**Expressed protein (LOC_Os03g63380) in Oryza sativa**

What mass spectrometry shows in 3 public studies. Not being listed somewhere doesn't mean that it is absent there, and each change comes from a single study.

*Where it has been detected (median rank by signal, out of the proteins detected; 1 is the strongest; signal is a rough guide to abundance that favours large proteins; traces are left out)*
* shoot | #2200 of 4300 (1 study)
* shoot (Oryza sativa with Rhizoctonia solani) | #2200 of 4300 (1 study)
* leaf | #2500 of 4500 (2 studies, 1700 to 3400)